yjfP Esterase YjfP in Escherichia coli

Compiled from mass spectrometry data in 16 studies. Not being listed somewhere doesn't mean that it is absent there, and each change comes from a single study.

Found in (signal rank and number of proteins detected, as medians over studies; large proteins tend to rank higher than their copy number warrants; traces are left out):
biofilm | rank 1400 of 2400 (1 study)
cultured cells | rank 1500 of 2300 (12 studies, middle half 1300 to 1600)
cultured cells (Escherichia coli with Escherichia phage hildybeyeler) | rank 1700 of 2400 (1 study)

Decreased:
Escherichia coli K-12 MG1655 cells grown in Gutnick minimal medium and nitrogen-starved for 24 h | sdsR deletion vs wild type | 1.5-fold (n=3)
Escherichia coli K-12 MG1655 cells grown in Gutnick minimal medium and nitrogen-starved for 24 h | hfq deletion vs wild type | 2.8-fold (n=3)
Escherichia coli ATCC 25922 grown to early stationary phase in Mueller-Hinton broth | nitroxoline-resistant mutant M10 vs wild type | 1.5-fold (n=4)
Escherichia coli BW25113 cells grown anaerobically in LB with nitrate | mnmA deletion vs wild type | 1.6-fold (n=3)
Escherichia coli cells grown in M9 minimal medium | glucose plus casamino acids vs glucose only, strain LY177 | 2-fold (n=3)